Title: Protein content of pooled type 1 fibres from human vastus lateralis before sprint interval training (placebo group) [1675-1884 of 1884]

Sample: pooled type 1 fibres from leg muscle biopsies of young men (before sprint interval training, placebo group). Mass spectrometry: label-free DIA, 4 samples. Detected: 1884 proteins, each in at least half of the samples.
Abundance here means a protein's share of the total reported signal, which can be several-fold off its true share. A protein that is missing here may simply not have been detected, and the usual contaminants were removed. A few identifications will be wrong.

Hydroxyacyl-thioester dehydratase type 2, mitochondrial (HTD2): 5.6 ppm, seen in 2 of 4; Large ribosomal subunit protein mL38 (MRPL38): 5.6 ppm; ATP-dependent RNA helicase SUPV3L1, mitochondrial (SUPV3L1): 5.6 ppm; Regulator of chromosome condensation (RCC1): 5.5 ppm, seen in 3 of 4; Alpha-protein kinase 3 (ALPK3): 5.5 ppm; Serine/threonine-protein kinase Nek9 (NEK9): 5.4 ppm; Protein phosphatase 1 regulatory subunit 27 (PPP1R27): 5.4 ppm; Small ribosomal subunit protein mS31 (MRPS31): 5.4 ppm; Mitochondrial inner membrane protein OXA1L (OXA1L): 5.3 ppm, seen in 3 of 4; Charged multivesicular body protein 4b (CHMP4B): 5.3 ppm; Isoform of P24752, Thiolase_N domain-containing protein (ACAT1): 5.3 ppm; NADH dehydrogenase (ubiquinone) complex I, assembly factor 6 (NDUFAF6): 5.3 ppm; Chloride intracellular channel protein 4 (CLIC4): 5.3 ppm; HBS1-like protein (HBS1L): 5.3 ppm, seen in 3 of 4; GrpE protein homolog 1, mitochondrial (GRPEL1): 5.2 ppm; Cathepsin G (CTSG): 5.2 ppm, seen in 3 of 4; RAC-beta serine/threonine-protein kinase (AKT2): 5.1 ppm; 14-3-3 protein theta (YWHAQ): 5.1 ppm, seen in 3 of 4; Ubiquitin carboxyl-terminal hydrolase 24 (USP24): 5.1 ppm; Ubiquitin carboxyl-terminal hydrolase 13 (USP13): 5.1 ppm.
Acylglycerol kinase, mitochondrial (AGK): 5.1 ppm, seen in 3 of 4; Striatin-3 (STRN3): 5.1 ppm, seen in 2 of 4; Eukaryotic translation initiation factor 5B (EIF5B): 5.1 ppm, seen in 3 of 4; Nucleoredoxin (NXN): 5 ppm; DCN1-like protein 1 (DCUN1D1): 5 ppm; Heat shock protein 105 kDa (HSPH1): 4.9 ppm; Small ribosomal subunit protein mS23 (MRPS23): 4.9 ppm, seen in 3 of 4; Egl nine homolog 1 (EGLN1): 4.9 ppm; Microtubule-associated protein RP/EB family member 1 (MAPRE1): 4.8 ppm, seen in 3 of 4; Sorting nexin-6 (SNX6): 4.8 ppm; Transmembrane 9 superfamily member 3 (TM9SF3): 4.8 ppm; Large ribosomal subunit protein eL20 (RPL18A): 4.8 ppm; LEM domain-containing protein 2 (LEMD2): 4.8 ppm; Serum amyloid P-component (APCS): 4.8 ppm; Gephyrin (GPHN): 4.8 ppm, seen in 3 of 4; BPI fold-containing family B member 1 (BPIFB1): 4.8 ppm, seen in 2 of 4; Cytochrome c oxidase assembly protein COX11, mitochondrial (COX11): 4.7 ppm, seen in 2 of 4; Serine/threonine-protein phosphatase 2A 56 kDa regulatory subunit alpha isoform (PPP2R5A): 4.7 ppm, seen in 3 of 4; Flotillin-1 (FLOT1): 4.7 ppm, seen in 3 of 4; Unconventional myosin-XVIIIb (MYO18B): 4.7 ppm, seen in 3 of 4.
Serine/threonine-protein kinase 38-like (STK38L): 4.7 ppm, seen in 3 of 4; Death-associated protein kinase 2 (DAPK2): 4.7 ppm, seen in 3 of 4; C4b-binding protein alpha chain (C4BPA): 4.7 ppm, seen in 2 of 4; Methylosome subunit pICln (CLNS1A): 4.6 ppm, seen in 2 of 4; Dematin (DMTN): 4.6 ppm, seen in 3 of 4; Tumor susceptibility gene 101 protein (TSG101): 4.5 ppm; Epimerase family protein SDR39U1 (SDR39U1): 4.5 ppm; ADP-ribosyl cyclase/cyclic ADP-ribose hydrolase 1 (CD38): 4.5 ppm, seen in 3 of 4; ADP-ribosylation factor-like protein 3 (ARL3): 4.5 ppm; Protein diaphanous homolog 1 (DIAPH1): 4.5 ppm, seen in 3 of 4; Leucine-rich alpha-2-glycoprotein (LRG1): 4.4 ppm; Oxysterol-binding protein-related protein 1 (OSBPL1A): 4.4 ppm, seen in 3 of 4; Leucine--tRNA ligase, cytoplasmic (LARS1): 4.3 ppm, seen in 3 of 4; Protein transport protein Sec23A (SEC23A): 4.3 ppm, seen in 3 of 4; Monoglyceride lipase (MGLL): 4.3 ppm; Small ribosomal subunit protein eS6 (RPS6): 4.3 ppm; Homer protein homolog 2 (HOMER2): 4.2 ppm; Triokinase/FMN cyclase (TKFC): 4.2 ppm, seen in 3 of 4; E3 ubiquitin-protein ligase UBR4 (UBR4): 4.2 ppm, seen in 3 of 4; Alpha-hemoglobin-stabilizing protein (AHSP): 4.2 ppm, seen in 3 of 4.
2-oxoisovalerate dehydrogenase subunit beta, mitochondrial (BCKDHB): 4.2 ppm, seen in 2 of 4; Transcription intermediary factor 1-beta (TRIM28): 4.2 ppm, seen in 3 of 4; Sorting nexin-9 (SNX9): 4.2 ppm, seen in 2 of 4; Neutral amino acid transporter A (SLC1A4): 4.2 ppm, seen in 3 of 4; Protein-glutamine gamma-glutamyltransferase 2 (TGM2): 4.1 ppm, seen in 2 of 4; Phosphoribosyl pyrophosphate synthase-associated protein 1 (PRPSAP1): 4.1 ppm, seen in 3 of 4; Mitochondrial Rho GTPase 1 (RHOT1): 4.1 ppm, seen in 2 of 4; Glutathione synthetase (GSS): 4.1 ppm, seen in 3 of 4; Bifunctional epoxide hydrolase 2 (EPHX2): 4.1 ppm, seen in 3 of 4; UBX domain-containing protein 6 (UBXN6): 4 ppm, seen in 3 of 4; Nardilysin (NRDC): 4 ppm, seen in 2 of 4; Trafficking protein particle complex subunit 3 (TRAPPC3): 4 ppm, seen in 3 of 4; RNA-binding motif protein, X chromosome (RBMX/RBMXL1): 4 ppm; ER membrane protein complex subunit 1 (EMC1): 4 ppm, seen in 3 of 4; Splicing factor 3B subunit 1 (SF3B1): 4 ppm; Mannosyl-oligosaccharide glucosidase (MOGS): 4 ppm, seen in 2 of 4; Inosine triphosphate pyrophosphatase (ITPA): 3.9 ppm; Endoplasmic reticulum resident protein 44 (ERP44): 3.9 ppm; Cyclin-dependent kinase 14 (CDK14): 3.8 ppm, seen in 3 of 4; Src substrate cortactin (CTTN): 3.8 ppm, seen in 2 of 4.
3-oxoacyl-[acyl-carrier-protein] synthase, mitochondrial (OXSM): 3.7 ppm, seen in 2 of 4; Involucrin (IVL): 3.7 ppm; LanC-like protein 2 (LANCL2): 3.7 ppm; Complex I assembly factor TIMMDC1, mitochondrial (TIMMDC1): 3.7 ppm, seen in 2 of 4; 26S proteasome non-ATPase regulatory subunit 9 (PSMD9): 3.6 ppm; E3 ubiquitin-protein ligase UBR3 (UBR3): 3.6 ppm, seen in 2 of 4; Large ribosomal subunit protein mL44 (MRPL44): 3.5 ppm, seen in 3 of 4; Tetranectin (CLEC3B): 3.5 ppm; UDP-glucose:glycoprotein glucosyltransferase 1 (UGGT1): 3.5 ppm; Protein FAM210A (FAM210A): 3.5 ppm, seen in 3 of 4; Alanine aminotransferase 2 (GPT2): 3.5 ppm, seen in 3 of 4; Glutathione S-transferase theta-2 (GSTT2/GSTT2B): 3.5 ppm, seen in 2 of 4; Cardiac-enriched FHL2-interacting protein (CEFIP): 3.5 ppm, seen in 2 of 4; Selenide, water dikinase 1 (SEPHS1): 3.3 ppm, seen in 2 of 4; Myosin-11 (MYH11): 3.3 ppm, seen in 2 of 4; Coatomer subunit epsilon (COPE): 3.3 ppm, seen in 2 of 4; Coiled-coil-helix-coiled-coil-helix domain-containing protein 2 (CHCHD2): 3.2 ppm, seen in 2 of 4; Angiotensinogen (AGT): 3.1 ppm, seen in 2 of 4; Stalled ribosome sensor GCN1 (GCN1): 3.1 ppm, seen in 2 of 4; Dual specificity protein phosphatase 23 (DUSP23): 3.1 ppm.
Large ribosomal subunit protein uL2 (RPL8): 3.1 ppm, seen in 2 of 4; SUMO-activating enzyme subunit 1 (SAE1): 3 ppm, seen in 3 of 4; Protein mago nashi homolog (MAGOH/MAGOHB): 3 ppm, seen in 3 of 4; Uncharacterized protein C4orf54 (C4orf54): 3 ppm, seen in 3 of 4; E3 ubiquitin-protein ligase ARIH1 (ARIH1): 3 ppm, seen in 3 of 4; Bis(5'-adenosyl)-triphosphatase ENPP4 (ENPP4): 3 ppm; Density-regulated protein (DENR): 2.9 ppm, seen in 2 of 4; (E3-independent) E2 ubiquitin-conjugating enzyme (UBE2O): 2.9 ppm, seen in 2 of 4; Cytosolic purine 5'-nucleotidase (NT5C2): 2.8 ppm; Neurolysin, mitochondrial (NLN): 2.8 ppm, seen in 2 of 4; Latexin (LXN): 2.7 ppm, seen in 2 of 4; Steroid receptor RNA activator 1 (SRA1): 2.7 ppm, seen in 2 of 4; Collagen alpha-6(VI) chain (COL6A6): 2.7 ppm, seen in 2 of 4; Choline transporter-like protein 2 (SLC44A2): 2.7 ppm, seen in 2 of 4; Probable E3 ubiquitin-protein ligase HERC4 (HERC4): 2.7 ppm; Eukaryotic translation initiation factor 3 subunit H (EIF3H): 2.6 ppm, seen in 2 of 4; Apoptosis inhibitor 5 (API5): 2.6 ppm; Porphobilinogen deaminase (HMBS): 2.6 ppm; Dolichyl-diphosphooligosaccharide--protein glycosyltransferase subunit STT3B (STT3B): 2.6 ppm, seen in 2 of 4; Glutaryl-CoA dehydrogenase, mitochondrial (GCDH): 2.6 ppm, seen in 2 of 4.
Semenogelin-1 (SEMG1): 2.6 ppm, seen in 2 of 4; Exocyst complex component 4 (EXOC4): 2.6 ppm, seen in 2 of 4; Serine/threonine-protein kinase PAK 1 (PAK1): 2.6 ppm, seen in 3 of 4; Phosphatidate cytidylyltransferase 2 (CDS2): 2.6 ppm, seen in 2 of 4; Glutamate--cysteine ligase regulatory subunit (GCLM): 2.6 ppm, seen in 2 of 4; Geranylgeranyl transferase type-2 subunit beta (RABGGTB): 2.5 ppm, seen in 2 of 4; Chitinase domain-containing protein 1 (CHID1): 2.5 ppm, seen in 2 of 4; InaD-like protein (PATJ): 2.5 ppm, seen in 2 of 4; Kinesin light chain 1 (KLC1): 2.5 ppm, seen in 3 of 4; Phosphorylase b kinase regulatory subunit alpha, liver isoform (PHKA2): 2.5 ppm, seen in 2 of 4; Protein-lysine N-trimethyltransferase SMYD5 (SMYD5): 2.4 ppm; Small ribosomal subunit protein uS5 (RPS2): 2.4 ppm, seen in 2 of 4; Small ribosomal subunit protein mS39 (PTCD3): 2.4 ppm, seen in 3 of 4; Cytosolic Fe-S cluster assembly factor NUBP2 (NUBP2): 2.4 ppm, seen in 2 of 4; Heterochromatin protein 1-binding protein 3 (HP1BP3): 2.4 ppm, seen in 3 of 4; Phosphatidate phosphatase LPIN1 (LPIN1): 2.4 ppm, seen in 2 of 4; m-AAA protease-interacting protein 1, mitochondrial (MAIP1): 2.4 ppm, seen in 3 of 4; MICOS complex subunit MIC10 (MICOS10): 2.3 ppm, seen in 2 of 4; Catenin beta-1 (CTNNB1): 2.3 ppm; Large ribosomal subunit protein uL29m (MRPL47): 2.3 ppm, seen in 3 of 4.
VIP36-like protein (LMAN2L): 2.3 ppm; Serine hydroxymethyltransferase, cytosolic (SHMT1): 2.3 ppm, seen in 2 of 4; Methyltransferase-like 26 (METTL26): 2.3 ppm, seen in 3 of 4; CDK5 regulatory subunit-associated protein 3 (CDK5RAP3): 2.3 ppm, seen in 2 of 4; Sec1 family domain-containing protein 1 (SCFD1): 2.3 ppm; HIG1 domain family member 1A, mitochondrial (HIGD1A): 2.2 ppm, seen in 2 of 4; Rho GTPase-activating protein 17 (ARHGAP17): 2.1 ppm, seen in 2 of 4; NEDD8-activating enzyme E1 regulatory subunit (NAE1): 2.1 ppm, seen in 2 of 4; Y-box-binding protein 1 (YBX1): 2.1 ppm, seen in 3 of 4; CLIP-associating protein 1 (CLASP1): 2.1 ppm, seen in 2 of 4; A-kinase anchor protein 1, mitochondrial (AKAP1): 2.1 ppm, seen in 3 of 4; N-lysine methyltransferase SMYD2 (SMYD2): 2.1 ppm, seen in 2 of 4; Tyrosine--tRNA ligase, mitochondrial (YARS2): 2 ppm, seen in 2 of 4; Sequestosome-1 (SQSTM1): 2 ppm, seen in 2 of 4; Pre-mRNA-processing-splicing factor 8 (PRPF8): 2 ppm, seen in 3 of 4; Small ribosomal subunit protein uS7 (RPS5): 2 ppm, seen in 3 of 4; Fatty acid synthase (FASN): 2 ppm, seen in 3 of 4; Arf-GAP domain and FG repeat-containing protein 1 (AGFG1): 1.9 ppm, seen in 3 of 4; Actin-related protein 2/3 complex subunit 1A (ARPC1A): 1.9 ppm; Sorting nexin-12 (SNX12): 1.9 ppm, seen in 3 of 4.
Small ribosomal subunit protein uS12 (RPS23): 1.9 ppm, seen in 2 of 4; Eukaryotic translation initiation factor 4 gamma 2 (EIF4G2): 1.9 ppm, seen in 2 of 4; Calcium uptake protein 1, mitochondrial (MICU1): 1.8 ppm, seen in 2 of 4; A-kinase anchor protein 12 (AKAP12): 1.8 ppm, seen in 3 of 4; Nucleoporin SEH1 (SEH1L): 1.7 ppm, seen in 3 of 4; Alkyldihydroxyacetonephosphate synthase, peroxisomal (AGPS): 1.7 ppm; Complement component C6 (C6): 1.7 ppm, seen in 3 of 4; E3 SUMO-protein ligase RanBP2 (RANBP2): 1.6 ppm, seen in 3 of 4; Early endosome antigen 1 (EEA1): 1.6 ppm, seen in 3 of 4; RNA-binding protein FXR2 (FXR2): 1.6 ppm, seen in 2 of 4; Actin-related protein 2/3 complex subunit 4 (ARPC4): 1.6 ppm, seen in 3 of 4; Paraspeckle component 1 (PSPC1): 1.6 ppm, seen in 3 of 4; Actin-related protein 10 (ACTR10): 1.6 ppm, seen in 2 of 4; Polyribonucleotide nucleotidyltransferase 1, mitochondrial (PNPT1): 1.6 ppm, seen in 2 of 4; AMP deaminase 3 (AMPD3): 1.6 ppm, seen in 2 of 4; Hepatocyte growth factor-regulated tyrosine kinase substrate (HGS): 1.6 ppm, seen in 2 of 4; Sideroflexin-1 (SFXN1): 1.6 ppm, seen in 2 of 4; Small ribosomal subunit protein mS27 (MRPS27): 1.5 ppm, seen in 2 of 4; Coagulation factor XIII A chain (F13A1): 1.5 ppm, seen in 2 of 4; Ubiquitin-like protein NEDD8 (NEDD8): 1.5 ppm, seen in 2 of 4.
COMM domain-containing protein 9 (COMMD9): 1.5 ppm, seen in 2 of 4; Interleukin enhancer-binding factor 2 (ILF2): 1.5 ppm, seen in 2 of 4; UDP-N-acetylhexosamine pyrophosphorylase (UAP1): 1.4 ppm, seen in 2 of 4; Serine/threonine-protein phosphatase 6 regulatory subunit 3 (PPP6R3): 1.4 ppm, seen in 2 of 4; Hemoglobin subunit theta-1 (HBQ1): 1.4 ppm, seen in 2 of 4; Methionine aminopeptidase 1 (METAP1): 1.3 ppm, seen in 2 of 4; Grancalcin (GCA): 1.3 ppm, seen in 3 of 4; Protein zyg-11 homolog B (ZYG11B): 1.2 ppm, seen in 2 of 4; 5'-AMP-activated protein kinase subunit gamma-3 (PRKAG3): 1.2 ppm, seen in 2 of 4; Glutathione S-transferase Mu 4 (GSTM4): 1.1 ppm, seen in 2 of 4; N-acetylmuramoyl-L-alanine amidase (PGLYRP2): 1.1 ppm, seen in 2 of 4; CAAX prenyl protease 1 homolog (ZMPSTE24): 1 ppm, seen in 2 of 4; Hsp70-binding protein 1 (HSPBP1): 1 ppm, seen in 2 of 4; Phospholysine phosphohistidine inorganic pyrophosphate phosphatase (LHPP): 1 ppm, seen in 2 of 4; Nesprin-1 (SYNE1): 0.96 ppm, seen in 2 of 4; Actin-binding Rho-activating protein (ABRA): 0.95 ppm, seen in 3 of 4; Complement component C8 beta chain (C8B): 0.94 ppm, seen in 2 of 4; Eukaryotic translation initiation factor 2 subunit 2 (EIF2S2): 0.92 ppm, seen in 2 of 4; Mitochondrial potassium channel (CCDC51): 0.92 ppm, seen in 2 of 4; ATP-binding cassette sub-family F member 2 (ABCF2): 0.9 ppm, seen in 2 of 4.
Serine/threonine-protein phosphatase 6 regulatory subunit 2 (PPP6R2): 0.89 ppm, seen in 2 of 4; Uncharacterized protein C6orf136 (C6orf136): 0.83 ppm, seen in 2 of 4; Kinectin (KTN1): 0.83 ppm, seen in 2 of 4; Plasma membrane calcium-transporting ATPase 2 (ATP2B2): 0.82 ppm, seen in 2 of 4; E3 ubiquitin-protein ligase HECTD1 (HECTD1): 0.81 ppm, seen in 3 of 4; Oxysterol-binding protein-related protein 9 (OSBPL9): 0.75 ppm, seen in 2 of 4; Superkiller complex protein 3 (SKIC3): 0.66 ppm, seen in 2 of 4; Constitutive coactivator of PPAR-gamma-like protein 1 (FAM120A): 0.66 ppm, seen in 2 of 4; Semenogelin-2 (SEMG2): 0.57 ppm, seen in 2 of 4; Methyl-CpG-binding protein 2 (MECP2): 0.52 ppm, seen in 2 of 4.